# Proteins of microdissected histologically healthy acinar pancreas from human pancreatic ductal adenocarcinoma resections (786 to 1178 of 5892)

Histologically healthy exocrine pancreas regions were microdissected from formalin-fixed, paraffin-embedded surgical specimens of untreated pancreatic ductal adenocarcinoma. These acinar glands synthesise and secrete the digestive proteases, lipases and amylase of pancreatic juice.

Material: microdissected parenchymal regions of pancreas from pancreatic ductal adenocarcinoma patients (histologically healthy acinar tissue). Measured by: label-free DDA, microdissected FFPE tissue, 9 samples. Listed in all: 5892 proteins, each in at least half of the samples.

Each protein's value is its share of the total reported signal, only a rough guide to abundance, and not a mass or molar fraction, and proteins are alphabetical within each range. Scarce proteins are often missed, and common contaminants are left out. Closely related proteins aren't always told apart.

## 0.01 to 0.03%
{"gene": "ABCE1", "protein": "ATP-binding cassette sub-family E member 1"}
{"gene": "ACAD10", "protein": "Acyl-CoA dehydrogenase family member 10"}
{"gene": "ACADS", "protein": "Short-chain specific acyl-CoA dehydrogenase, mitochondrial"}
{"gene": "ACOT2", "protein": "Acyl-coenzyme A thioesterase 2, mitochondrial"}
{"gene": "ACP1", "protein": "Low molecular weight phosphotyrosine protein phosphatase"}
{"gene": "ACSS1", "protein": "Acetyl-coenzyme A synthetase 2-like, mitochondrial"}
{"gene": "ADD1", "protein": "Alpha-adducin"}
{"gene": "AFG3L2", "protein": "Mitochondrial inner membrane m-AAA protease component AFG3L2"}
{"gene": "AGL", "protein": "Glycogen debranching enzyme"}
{"gene": "AGR2", "protein": "Anterior gradient protein 2 homolog"}
{"gene": "AHCYL2", "protein": "Adenosylhomocysteinase 3"}
{"gene": "AIMP1", "protein": "Aminoacyl tRNA synthase complex-interacting multifunctional protein 1"}
{"gene": "AK1", "protein": "Adenylate kinase isoenzyme 1"}
{"gene": "AKAP17A", "protein": "A-kinase anchor protein 17A"}
{"gene": "AKR1B10", "protein": "Aldo-keto reductase family 1 member B10"}
{"gene": "AKR1C3", "protein": "Aldo-keto reductase family 1 member C3"}
{"gene": "ALAD", "protein": "Delta-aminolevulinic acid dehydratase"}
{"gene": "ALDH1B1", "protein": "Aldehyde dehydrogenase X, mitochondrial"}
{"gene": "ALG5", "protein": "Dolichyl-phosphate beta-glucosyltransferase"}
{"gene": "ALYREF", "protein": "THO complex subunit 4"}
{"gene": "AMPD2", "protein": "AMP deaminase 2"}
{"gene": "ANK3", "protein": "Ankyrin-3"}
{"gene": "ANKFY1", "protein": "Rabankyrin-5"}
{"gene": "ANP32A", "protein": "Acidic leucine-rich nuclear phosphoprotein 32 family member A"}
{"gene": "ANPEP", "protein": "Aminopeptidase N"}
{"gene": "ANXA7", "protein": "Annexin A7"}
{"gene": "AOC3", "protein": "Amine oxidase [copper-containing] 3"}
{"gene": "AP1G1", "protein": "AP-1 complex subunit gamma-1"}
{"gene": "AP1M2", "protein": "AP-1 complex subunit mu-2"}
{"gene": "AP2A1", "protein": "AP-2 complex subunit alpha-1"}
{"gene": "AP2A2", "protein": "AP-2 complex subunit alpha-2"}
{"gene": "AP2M1", "protein": "AP-2 complex subunit mu"}
{"gene": "AP3D1", "protein": "AP-3 complex subunit delta-1"}
{"gene": "APCS", "protein": "Serum amyloid P-component"}
{"gene": "APEH", "protein": "Acylamino-acid-releasing enzyme"}
{"gene": "APEX1", "protein": "DNA repair nuclease/redox regulator APEX1"}
{"gene": "APMAP", "protein": "Adipocyte plasma membrane-associated protein"}
{"gene": "APPL1", "protein": "DCC-interacting protein 13-alpha"}
{"gene": "ARF6", "protein": "ADP-ribosylation factor 6"}
{"gene": "ARFGAP2", "protein": "ADP-ribosylation factor GTPase-activating protein 2"}
{"gene": "ARHGDIB", "protein": "Rho GDP-dissociation inhibitor 2"}
{"gene": "ARL6IP5", "protein": "PRA1 family protein 3"}
{"gene": "ARPC1B", "protein": "Actin-related protein 2/3 complex subunit 1B"}
{"gene": "ARPC4", "protein": "Actin-related protein 2/3 complex subunit 4"}
{"gene": "ASAH1", "protein": "Acid ceramidase"}
{"gene": "ASL", "protein": "Argininosuccinate lyase"}
{"gene": "ATL3", "protein": "Atlastin-3"}
{"gene": "ATP13A1", "protein": "Endoplasmic reticulum transmembrane helix translocase"}
{"gene": "ATP5F1D", "protein": "ATP synthase F(1) complex subunit delta, mitochondrial"}
{"gene": "ATP6V1B2", "protein": "V-type proton ATPase subunit B, brain isoform"}
{"gene": "B2M", "protein": "Beta-2-microglobulin"}
{"gene": "BAIAP2L1", "protein": "BAR/IMD domain-containing adapter protein 2-like 1"}
{"gene": "BCAT2", "protein": "Branched-chain-amino-acid aminotransferase, mitochondrial"}
{"gene": "BZW1", "protein": "eIF5-mimic protein 2"}
{"gene": "C11orf54", "protein": "Ester hydrolase C11orf54"}
{"gene": "CAD", "protein": "Multifunctional protein CAD"}
{"gene": "CALU", "protein": "Calumenin"}
{"gene": "CAPG", "protein": "Macrophage-capping protein"}
{"gene": "CAPNS1", "protein": "Calpain small subunit 1"}
{"gene": "CAPZA2", "protein": "F-actin-capping protein subunit alpha-2"}
{"gene": "CARS1", "protein": "Cysteine--tRNA ligase, cytoplasmic"}
{"gene": "CBX3", "protein": "Chromobox protein homolog 3"}
{"gene": "CCAR2", "protein": "Cell cycle and apoptosis regulator protein 2"}
{"gene": "CCDC43", "protein": "Coiled-coil domain-containing protein 43"}
{"gene": "CCDC47", "protein": "PAT complex subunit CCDC47"}
{"gene": "CCDC7", "protein": "Coiled-coil domain-containing protein 7"}
{"gene": "CDC42", "protein": "Cell division control protein 42 homolog"}
{"gene": "CFB", "protein": "Complement factor B"}
{"gene": "CFI", "protein": "Complement factor I"}
{"gene": "CGN", "protein": "Cingulin"}
{"gene": "CHCHD3", "protein": "MICOS complex subunit MIC19"}
{"gene": "CMA1", "protein": "Chymase"}
{"gene": "CNN3", "protein": "Calponin-3"}
{"gene": "CNOT1", "protein": "CCR4-NOT transcription complex subunit 1"}
{"gene": "CNPY2", "protein": "Protein canopy homolog 2"}
{"gene": "COL3A1", "protein": "Collagen alpha-1(III) chain"}
{"gene": "COPE", "protein": "Coatomer subunit epsilon"}
{"gene": "CORO1A", "protein": "Coronin-1A"}
{"gene": "CORO1B", "protein": "Coronin-1B"}
{"gene": "CP", "protein": "Ceruloplasmin"}
{"gene": "CPA3", "protein": "Mast cell carboxypeptidase A"}
{"gene": "CPQ", "protein": "Carboxypeptidase Q"}
{"gene": "CPT2", "protein": "Carnitine O-palmitoyltransferase 2, mitochondrial"}
{"gene": "CSDE1", "protein": "Cold shock domain-containing protein E1"}
{"gene": "CTSG", "protein": "Cathepsin G"}
{"gene": "CUX1", "protein": "Protein CASP"}
{"gene": "CUZD1", "protein": "CUB and zona pellucida-like domain-containing protein 1"}
{"gene": "CYB5R1", "protein": "NADH-cytochrome b5 reductase 1"}
{"gene": "CYC1", "protein": "Cytochrome c1, heme protein, mitochondrial"}
{"gene": "DAD1", "protein": "Dolichyl-diphosphooligosaccharide--protein glycosyltransferase subunit DAD1"}
{"gene": "DBT", "protein": "Lipoamide acyltransferase component of branched-chain alpha-keto acid dehydrogenase complex, mitochondrial"}
{"gene": "DCTN1", "protein": "Dynactin subunit 1"}
{"gene": "DCXR", "protein": "L-xylulose reductase"}
{"gene": "DDAH1", "protein": "N(G),N(G)-dimethylarginine dimethylaminohydrolase 1"}
{"gene": "DDT", "protein": "D-dopachrome decarboxylase"}
{"gene": "DDX6", "protein": "Probable ATP-dependent RNA helicase DDX6"}
{"gene": "DHRS2", "protein": "Dehydrogenase/reductase SDR family member 2, mitochondrial"}
{"gene": "DHX30", "protein": "ATP-dependent RNA helicase DHX30"}
{"gene": "DIS3L2", "protein": "DIS3-like exonuclease 2"}
{"gene": "DLAT", "protein": "Dihydrolipoyllysine-residue acetyltransferase component of pyruvate dehydrogenase complex, mitochondrial"}
{"gene": "DMAC2L", "protein": "ATP synthase subunit s, mitochondrial"}
{"gene": "DPM1", "protein": "Dolichol-phosphate mannosyltransferase subunit 1"}
{"gene": "DSG2", "protein": "Desmoglein-2"}
{"gene": "DYNLL2", "protein": "Dynein light chain 2, cytoplasmic"}
{"gene": "EHD2", "protein": "EH domain-containing protein 2"}
{"gene": "EIF3D", "protein": "Eukaryotic translation initiation factor 3 subunit D"}
{"gene": "EIF3F", "protein": "Eukaryotic translation initiation factor 3 subunit F"}
{"gene": "EIF3H", "protein": "Eukaryotic translation initiation factor 3 subunit H"}
{"gene": "ELAVL1", "protein": "ELAV-like protein 1"}
{"gene": "EML2", "protein": "Echinoderm microtubule-associated protein-like 2"}
{"gene": "EML5", "protein": "Echinoderm microtubule-associated protein-like 5"}
{"gene": "EPB41L2", "protein": "Band 4.1-like protein 2"}
{"gene": "ERAP1", "protein": "Endoplasmic reticulum aminopeptidase 1"}
{"gene": "ERO1B", "protein": "ERO1-like protein beta"}
{"gene": "ERP29", "protein": "Endoplasmic reticulum resident protein 29"}
{"gene": "ESD", "protein": "S-formylglutathione hydrolase"}
{"gene": "ESYT2", "protein": "Extended synaptotagmin-2"}
{"gene": "ETF1", "protein": "Eukaryotic peptide chain release factor subunit 1"}
{"gene": "ETFDH", "protein": "Electron transfer flavoprotein-ubiquinone oxidoreductase, mitochondrial"}
{"gene": "F13A1", "protein": "Coagulation factor XIII A chain"}
{"gene": "FAM120A", "protein": "Constitutive coactivator of PPAR-gamma-like protein 1"}
{"gene": "FAM162A", "protein": "Protein FAM162A"}
{"gene": "FAM83E", "protein": "Protein FAM83E"}
{"gene": "FARSA", "protein": "Phenylalanine--tRNA ligase alpha subunit"}
{"gene": "FBL", "protein": "rRNA 2'-O-methyltransferase fibrillarin"}
{"gene": "FDXR", "protein": "NADPH:adrenodoxin oxidoreductase, mitochondrial"}
{"gene": "FERMT3", "protein": "Fermitin family homolog 3"}
{"gene": "FKBP1A", "protein": "Peptidyl-prolyl cis-trans isomerase FKBP1A"}
{"gene": "FKBP2", "protein": "Peptidyl-prolyl cis-trans isomerase FKBP2"}
{"gene": "FKBP4", "protein": "Peptidyl-prolyl cis-trans isomerase FKBP4"}
{"gene": "FLOT2", "protein": "Flotillin-2"}
{"gene": "FSCN1", "protein": "Fascin"}
{"gene": "FTL", "protein": "Ferritin light chain"}
{"gene": "FYCO1", "protein": "FYVE and coiled-coil domain-containing protein 1"}
{"gene": "G6PD", "protein": "Glucose-6-phosphate 1-dehydrogenase"}
{"gene": "GALK1", "protein": "Galactokinase"}
{"gene": "GALNT2", "protein": "Polypeptide N-acetylgalactosaminyltransferase 2"}
{"gene": "GAMT", "protein": "Guanidinoacetate N-methyltransferase"}
{"gene": "GCA", "protein": "Grancalcin"}
{"gene": "GCG", "protein": "Pro-glucagon"}
{"gene": "GFUS", "protein": "GDP-L-fucose synthase"}
{"gene": "GLG1", "protein": "Golgi apparatus protein 1"}
{"gene": "GLOD4", "protein": "Glyoxalase domain-containing protein 4"}
{"gene": "GMDS", "protein": "GDP-mannose 4,6 dehydratase"}
{"gene": "GMPPA", "protein": "Mannose-1-phosphate guanylyltransferase regulatory subunit alpha"}
{"gene": "GMPPB", "protein": "Mannose-1-phosphate guanylyltransferase catalytic subunit beta"}
{"gene": "GNA11", "protein": "Guanine nucleotide-binding protein subunit alpha-11"}
{"gene": "GNAS", "protein": "Guanine nucleotide-binding protein G(s) subunit alpha isoforms XLas"}
{"gene": "GNMT", "protein": "Glycine N-methyltransferase"}
{"gene": "GOLGB1", "protein": "Golgin subfamily B member 1"}
{"gene": "GPX2", "protein": "Glutathione peroxidase 2"}
{"gene": "GRHPR", "protein": "Glyoxylate reductase/hydroxypyruvate reductase"}
{"gene": "GSPT1", "protein": "Eukaryotic peptide chain release factor GTP-binding subunit ERF3A"}
{"gene": "GSS", "protein": "Glutathione synthetase"}
{"gene": "GSTK1", "protein": "Glutathione S-transferase kappa 1"}
{"gene": "GTF2I", "protein": "General transcription factor II-I"}
{"gene": "H1-10", "protein": "Histone H1.10"}
{"gene": "HAAO", "protein": "3-hydroxyanthranilate 3,4-dioxygenase"}
{"gene": "HACD3", "protein": "Very-long-chain (3R)-3-hydroxyacyl-CoA dehydratase 3"}
{"gene": "HDHD3", "protein": "Haloacid dehalogenase-like hydrolase domain-containing protein 3"}
{"gene": "HINT1", "protein": "Adenosine 5'-monophosphoramidase HINT1"}
{"gene": "HIP1R", "protein": "Huntingtin-interacting protein 1-related protein"}
{"gene": "HLA-DRA", "protein": "HLA class II histocompatibility antigen, DR alpha chain"}
{"gene": "HNRNPF", "protein": "Heterogeneous nuclear ribonucleoprotein F"}
{"gene": "HNRNPUL1", "protein": "Heterogeneous nuclear ribonucleoprotein U-like protein 1"}
{"gene": "HNRNPUL2", "protein": "Heterogeneous nuclear ribonucleoprotein U-like protein 2"}
{"gene": "HSD17B12", "protein": "Very-long-chain 3-oxoacyl-CoA reductase"}
{"gene": "HSPA4", "protein": "Heat shock 70 kDa protein 4"}
{"gene": "HSPB6", "protein": "Heat shock protein beta-6"}
{"gene": "IGHG3", "protein": "Immunoglobulin heavy constant gamma 3"}
{"gene": "IMPA2", "protein": "Inositol monophosphatase 2"}
{"gene": "IMPDH2", "protein": "Inosine-5'-monophosphate dehydrogenase 2"}
{"gene": "IPO9", "protein": "Importin-9"}
{"gene": "ITGA6", "protein": "Integrin alpha-6"}
{"gene": "ITGB1", "protein": "Integrin beta-1"}
{"gene": "ITGB2", "protein": "Integrin beta-2"}
{"gene": "ITIH1", "protein": "Inter-alpha-trypsin inhibitor heavy chain H1"}
{"gene": "ITIH2", "protein": "Inter-alpha-trypsin inhibitor heavy chain H2"}
{"gene": "ITIH4", "protein": "Inter-alpha-trypsin inhibitor heavy chain H4"}
{"gene": "IVD", "protein": "Isovaleryl-CoA dehydrogenase, mitochondrial"}
{"gene": "KCTD12", "protein": "BTB/POZ domain-containing protein KCTD12"}
{"gene": "KCTD14", "protein": "BTB/POZ domain-containing protein KCTD14"}
{"gene": "KLK1", "protein": "Kallikrein-1"}
{"gene": "LAMP1", "protein": "Lysosome-associated membrane glycoprotein 1"}
{"gene": "LAMP2", "protein": "Lysosome-associated membrane glycoprotein 2"}
{"gene": "LANCL1", "protein": "Glutathione S-transferase LANCL1"}
{"gene": "LGALS2", "protein": "Galectin-2"}
{"gene": "LGALS3", "protein": "Galectin-3"}
{"gene": "LIMA1", "protein": "LIM domain and actin-binding protein 1"}
{"gene": "LSR", "protein": "Lipolysis-stimulated lipoprotein receptor"}
{"gene": "LTF", "protein": "Lactotransferrin"}
{"gene": "MACF1", "protein": "Microtubule-actin cross-linking factor 1, isoforms 1/2/3/4/5"}
{"gene": "MACROH2A2", "protein": "Core histone macro-H2A.2"}
{"gene": "MAGT1", "protein": "Dolichyl-diphosphooligosaccharide--protein glycosyltransferase subunit MAGT1"}
{"gene": "MANF", "protein": "Mesencephalic astrocyte-derived neurotrophic factor"}
{"gene": "MAOA", "protein": "Amine oxidase [flavin-containing] A"}
{"gene": "MAOB", "protein": "Amine oxidase [flavin-containing] B"}
{"gene": "MAP4", "protein": "Microtubule-associated protein 4"}
{"gene": "MARS1", "protein": "Methionine--tRNA ligase, cytoplasmic"}
{"gene": "MCCC1", "protein": "Methylcrotonoyl-CoA carboxylase subunit alpha, mitochondrial"}
{"gene": "MPST", "protein": "3-mercaptopyruvate sulfurtransferase"}
{"gene": "MRPL28", "protein": "Large ribosomal subunit protein bL28m"}
{"gene": "MTDH", "protein": "Protein LYRIC"}
{"gene": "MUC5AC", "protein": "Mucin-5AC"}
{"gene": "MYDGF", "protein": "Myeloid-derived growth factor"}
{"gene": "MYO19", "protein": "Unconventional myosin-XIX"}
{"gene": "MYO1B", "protein": "Unconventional myosin-Ib"}
{"gene": "NACA", "protein": "Nascent polypeptide-associated complex subunit alpha"}
{"gene": "NAGK", "protein": "N-acetyl-D-glucosamine kinase"}
{"gene": "NCKAP1", "protein": "Nck-associated protein 1"}
{"gene": "NDUFA13", "protein": "NADH dehydrogenase [ubiquinone] 1 alpha subcomplex subunit 13"}
{"gene": "NDUFA9", "protein": "NADH dehydrogenase [ubiquinone] 1 alpha subcomplex subunit 9, mitochondrial"}
{"gene": "NDUFS2", "protein": "NADH dehydrogenase [ubiquinone] iron-sulfur protein 2, mitochondrial"}
{"gene": "NDUFS3", "protein": "NADH dehydrogenase [ubiquinone] iron-sulfur protein 3, mitochondrial"}
{"gene": "NME3", "protein": "Nucleoside diphosphate kinase 3"}
{"gene": "NNMT", "protein": "Nicotinamide N-methyltransferase"}
{"gene": "NTN3", "protein": "Netrin-3"}
{"gene": "NUCB2", "protein": "Nucleobindin-2"}
{"gene": "NUDT21", "protein": "Cleavage and polyadenylation specificity factor subunit 5"}
{"gene": "NUP93", "protein": "Nuclear pore complex protein Nup93"}
{"gene": "OCIAD1", "protein": "OCIA domain-containing protein 1"}
{"gene": "OLA1", "protein": "Obg-like ATPase 1"}
{"gene": "OLFM4", "protein": "Olfactomedin-4"}
{"gene": "OTUB1", "protein": "Ubiquitin thioesterase OTUB1"}
{"gene": "PALLD", "protein": "Palladin"}
{"gene": "PBLD", "protein": "Phenazine biosynthesis-like domain-containing protein"}
{"gene": "PCBD1", "protein": "Pterin-4-alpha-carbinolamine dehydratase"}
{"gene": "PCCA", "protein": "Propionyl-CoA carboxylase alpha chain, mitochondrial"}
{"gene": "PCCB", "protein": "Propionyl-CoA carboxylase beta chain, mitochondrial"}
{"gene": "PDAP1", "protein": "28 kDa heat- and acid-stable phosphoprotein"}
{"gene": "PDE4D", "protein": "3',5'-cyclic-AMP phosphodiesterase 4D"}
{"gene": "PDHB", "protein": "Pyruvate dehydrogenase E1 component subunit beta, mitochondrial"}
{"gene": "PDIA5", "protein": "Protein disulfide-isomerase A5"}
{"gene": "PDLIM1", "protein": "PDZ and LIM domain protein 1"}
{"gene": "PDLIM5", "protein": "PDZ and LIM domain protein 5"}
{"gene": "PDXK", "protein": "Pyridoxal kinase"}
{"gene": "PELP1", "protein": "Proline-, glutamic acid- and leucine-rich protein 1"}
{"gene": "PEPD", "protein": "Xaa-Pro dipeptidase"}
{"gene": "PGLS", "protein": "6-phosphogluconolactonase"}
{"gene": "PGM5", "protein": "Phosphoglucomutase-like protein 5"}
{"gene": "PGRMC2", "protein": "Membrane-associated progesterone receptor component 2"}
{"gene": "PIGR", "protein": "Polymeric immunoglobulin receptor"}
{"gene": "PKP1", "protein": "Plakophilin-1"}
{"gene": "PLG", "protein": "Plasminogen"}
{"gene": "PLIN3", "protein": "Perilipin-3"}
{"gene": "PLS1", "protein": "Plastin-1"}
{"gene": "PLS3", "protein": "Plastin-3"}
{"gene": "PNP", "protein": "Purine nucleoside phosphorylase"}
{"gene": "PODN", "protein": "Podocan"}
{"gene": "POLR2A", "protein": "DNA-directed RNA polymerase II subunit RPB1"}
{"gene": "POR", "protein": "NADPH--cytochrome P450 reductase"}
{"gene": "PPA1", "protein": "Inorganic pyrophosphatase"}
{"gene": "PPA2", "protein": "Inorganic pyrophosphatase 2, mitochondrial"}
{"gene": "PPCS", "protein": "Phosphopantothenate--cysteine ligase"}
{"gene": "PPP1CB", "protein": "Serine/threonine-protein phosphatase PP1-beta catalytic subunit"}
{"gene": "PRPF19", "protein": "Pre-mRNA-processing factor 19"}
{"gene": "PSMA5", "protein": "Proteasome subunit alpha type-5"}
{"gene": "PSMB2", "protein": "Proteasome subunit beta type-2"}
{"gene": "PSMB4", "protein": "Proteasome subunit beta type-4"}
{"gene": "PSMB5", "protein": "Proteasome subunit beta type-5"}
{"gene": "PSMB6", "protein": "Proteasome subunit beta type-6"}
{"gene": "PSMB8", "protein": "Proteasome subunit beta type-8"}
{"gene": "PSMC4", "protein": "26S proteasome regulatory subunit 6B"}
{"gene": "PSMC5", "protein": "26S proteasome regulatory subunit 8"}
{"gene": "PSMD1", "protein": "26S proteasome non-ATPase regulatory subunit 1"}
{"gene": "PSMD13", "protein": "26S proteasome non-ATPase regulatory subunit 13"}
{"gene": "PSMD6", "protein": "26S proteasome non-ATPase regulatory subunit 6"}
{"gene": "PUF60", "protein": "Poly(U)-binding-splicing factor PUF60"}
{"gene": "PYCR2", "protein": "Pyrroline-5-carboxylate reductase 2"}
{"gene": "RAB10", "protein": "Ras-related protein Rab-10"}
{"gene": "RAB21", "protein": "Ras-related protein Rab-21"}
{"gene": "RAB3D", "protein": "Ras-related protein Rab-3D"}
{"gene": "RAB5C", "protein": "Ras-related protein Rab-5C"}
{"gene": "RAB6A", "protein": "Ras-related protein Rab-6A"}
{"gene": "RAD23B", "protein": "UV excision repair protein RAD23 homolog B"}
{"gene": "RALY", "protein": "RNA-binding protein Raly"}
{"gene": "RANBP2", "protein": "E3 SUMO-protein ligase RanBP2"}
{"gene": "RAP1B", "protein": "Ras-related protein Rap-1b"}
{"gene": "RBBP4", "protein": "Histone-binding protein RBBP4"}
{"gene": "RBM14", "protein": "RNA-binding protein 14"}
{"gene": "RDH11", "protein": "Retinol dehydrogenase 11"}
{"gene": "RENBP", "protein": "N-acylglucosamine 2-epimerase"}
{"gene": "RGN", "protein": "Regucalcin"}
{"gene": "RMDN3", "protein": "Regulator of microtubule dynamics protein 3"}
{"gene": "RNASEH2A", "protein": "Ribonuclease H2 subunit A"}
{"gene": "RNF213", "protein": "E3 ubiquitin-protein ligase RNF213"}
{"gene": "RPLP1", "protein": "Large ribosomal subunit protein P1"}
{"gene": "RPS27", "protein": "Small ribosomal subunit protein eS27"}
{"gene": "S100A11", "protein": "Protein S100-A11"}
{"gene": "S100A4", "protein": "Protein S100-A4"}
{"gene": "SACM1L", "protein": "Phosphatidylinositol-3-phosphatase SAC1"}
{"gene": "SAMM50", "protein": "Sorting and assembly machinery component 50 homolog"}
{"gene": "SAR1A", "protein": "Small COPII coat GTPase SAR1A"}
{"gene": "SCARB2", "protein": "Lysosome membrane protein 2"}
{"gene": "SCFD1", "protein": "Sec1 family domain-containing protein 1"}
{"gene": "SCLY", "protein": "Selenocysteine lyase"}
{"gene": "SCP2", "protein": "Sterol carrier protein 2"}
{"gene": "SDHB", "protein": "Succinate dehydrogenase [ubiquinone] iron-sulfur subunit, mitochondrial"}
{"gene": "SEC11A", "protein": "Signal peptidase complex catalytic subunit SEC11A"}
{"gene": "SEC11C", "protein": "Signal peptidase complex catalytic subunit SEC11C"}
{"gene": "SEC24C", "protein": "Protein transport protein Sec24C"}
{"gene": "SEC63", "protein": "Translocation protein SEC63 homolog"}
{"gene": "SEPTIN7", "protein": "Septin-7"}
{"gene": "SEPTIN9", "protein": "Septin-9"}
{"gene": "SERBP1", "protein": "SERPINE1 mRNA-binding protein 1"}
{"gene": "SERPINA4", "protein": "Kallistatin"}
{"gene": "SERPING1", "protein": "Plasma protease C1 inhibitor"}
{"gene": "SET", "protein": "Protein SET"}
{"gene": "SF3A1", "protein": "Splicing factor 3A subunit 1"}
{"gene": "SF3B2", "protein": "Splicing factor 3B subunit 2"}
{"gene": "SFXN3", "protein": "Sideroflexin-3"}
{"gene": "SLC12A2", "protein": "Solute carrier family 12 member 2"}
{"gene": "SLC25A11", "protein": "Mitochondrial 2-oxoglutarate/malate carrier protein"}
{"gene": "SLC25A20", "protein": "Mitochondrial carnitine/acylcarnitine carrier protein"}
{"gene": "SLC9A1", "protein": "Sodium/hydrogen exchanger 1"}
{"gene": "SMARCC2", "protein": "SWI/SNF complex subunit SMARCC2"}
{"gene": "SNRNP70", "protein": "U1 small nuclear ribonucleoprotein 70 kDa"}
{"gene": "SNRPD2", "protein": "Small nuclear ribonucleoprotein Sm D2"}
{"gene": "SNTB1", "protein": "Beta-1-syntrophin"}
{"gene": "SNX2", "protein": "Sorting nexin-2"}
{"gene": "SPCS3", "protein": "Signal peptidase complex subunit 3"}
{"gene": "SPRYD4", "protein": "SPRY domain-containing protein 4"}
{"gene": "SQOR", "protein": "Sulfide:quinone oxidoreductase, mitochondrial"}
{"gene": "SRP54", "protein": "Signal recognition particle subunit SRP54"}
{"gene": "SRSF2", "protein": "Serine/arginine-rich splicing factor 2"}
{"gene": "SSB", "protein": "Lupus La protein"}
{"gene": "ST13", "protein": "Hsc70-interacting protein"}
{"gene": "STAT1", "protein": "Signal transducer and activator of transcription 1-alpha/beta"}
{"gene": "STAT3", "protein": "Signal transducer and activator of transcription 3"}
{"gene": "STOML2", "protein": "Stomatin-like protein 2, mitochondrial"}
{"gene": "STT3B", "protein": "Dolichyl-diphosphooligosaccharide--protein glycosyltransferase subunit STT3B"}
{"gene": "SUB1", "protein": "Activated RNA polymerase II transcriptional coactivator p15"}
{"gene": "SWAP70", "protein": "Switch-associated protein 70"}
{"gene": "SYNGR2", "protein": "Synaptogyrin-2"}
{"gene": "SYNM", "protein": "Synemin"}
{"gene": "TAF15", "protein": "TATA-binding protein-associated factor 2N"}
{"gene": "TAPT1", "protein": "Transmembrane anterior posterior transformation protein 1 homolog"}
{"gene": "TBCA", "protein": "Tubulin-specific chaperone A"}
{"gene": "TCEA1", "protein": "Transcription elongation factor A protein 1"}
{"gene": "TECR", "protein": "Very-long-chain enoyl-CoA reductase"}
{"gene": "TFG", "protein": "Protein TFG"}
{"gene": "THEM6", "protein": "Protein THEM6"}
{"gene": "TIMP3", "protein": "Metalloproteinase inhibitor 3"}
{"gene": "TINAGL1", "protein": "Tubulointerstitial nephritis antigen-like"}
{"gene": "TJP1", "protein": "Tight junction protein 1"}
{"gene": "TKFC", "protein": "Triokinase/FMN cyclase"}
{"gene": "TM9SF2", "protein": "Transmembrane 9 superfamily member 2"}
{"gene": "TM9SF4", "protein": "Transmembrane 9 superfamily member 4"}
{"gene": "TMED2", "protein": "Transmembrane emp24 domain-containing protein 2"}
{"gene": "TMED4", "protein": "Transmembrane emp24 domain-containing protein 4"}
{"gene": "TMED7", "protein": "Transmembrane emp24 domain-containing protein 7"}
{"gene": "TMEM205", "protein": "Transmembrane protein 205"}
{"gene": "TMEM214", "protein": "Transmembrane protein 214"}
{"gene": "TMEM43", "protein": "Transmembrane protein 43"}
{"gene": "TMOD3", "protein": "Tropomodulin-3"}
{"gene": "TMPO", "protein": "Lamina-associated polypeptide 2, isoforms beta/gamma"}
{"gene": "TMT1A", "protein": "Thiol S-methyltransferase TMT1A"}
{"gene": "TNC", "protein": "Tenascin"}
{"gene": "TNKS1BP1", "protein": "182 kDa tankyrase-1-binding protein"}
{"gene": "TNPO1", "protein": "Transportin-1"}
{"gene": "TNXB", "protein": "Tenascin-X"}
{"gene": "TOMM70", "protein": "Mitochondrial import receptor subunit TOM70"}
{"gene": "TPP1", "protein": "Tripeptidyl-peptidase 1"}
{"gene": "TPT1", "protein": "Translationally-controlled tumor protein"}
{"gene": "TRAM1", "protein": "Translocating chain-associated membrane protein 1"}
{"gene": "TRIM25", "protein": "E3 ubiquitin/ISG15 ligase TRIM25"}
{"gene": "TRIM28", "protein": "Transcription intermediary factor 1-beta"}
{"gene": "TRUB1", "protein": "Pseudouridylate synthase TRUB1"}
{"gene": "TSN", "protein": "Translin"}
{"gene": "TTC38", "protein": "Tetratricopeptide repeat protein 38"}
{"gene": "TUBA1A", "protein": "Tubulin alpha-1A chain"}
{"gene": "TUBA4A", "protein": "Tubulin alpha-4A chain"}
{"gene": "TUBB2A", "protein": "Tubulin beta-2A chain"}
{"gene": "TUBB6", "protein": "Tubulin beta-6 chain"}
{"gene": "UBA52", "protein": "Ubiquitin-ribosomal protein eL40 fusion protein"}
{"gene": "UBR4", "protein": "E3 ubiquitin-protein ligase UBR4"}
{"gene": "UBXN6", "protein": "UBX domain-containing protein 6"}
{"gene": "UCHL1", "protein": "Ubiquitin carboxyl-terminal hydrolase isozyme L1"}
{"gene": "UMPS", "protein": "Uridine 5'-monophosphate synthase"}
{"gene": "UPF1", "protein": "Regulator of nonsense transcripts 1"}
{"gene": "UQCRFS1", "protein": "Cytochrome b-c1 complex subunit Rieske, mitochondrial"}
{"gene": "UQCRQ", "protein": "Cytochrome b-c1 complex subunit 8"}
{"gene": "USP5", "protein": "Ubiquitin carboxyl-terminal hydrolase 5"}
{"gene": "USP7", "protein": "Ubiquitin carboxyl-terminal hydrolase 7"}
{"gene": "VAC14", "protein": "Protein VAC14 homolog"}
{"gene": "VAPA", "protein": "Vesicle-associated membrane protein-associated protein A"}
{"gene": "VAT1", "protein": "Synaptic vesicle membrane protein VAT-1 homolog"}
{"gene": "VDAC2", "protein": "Non-selective voltage-gated ion channel VDAC2"}
{"gene": "VTN", "protein": "Vitronectin"}
{"gene": "WARS1", "protein": "Tryptophan--tRNA ligase, cytoplasmic"}
{"gene": "WASF2", "protein": "Actin-binding protein WASF2"}
{"gene": "WRNIP1", "protein": "ATPase WRNIP1"}
{"gene": "YBX1", "protein": "Y-box-binding protein 1"}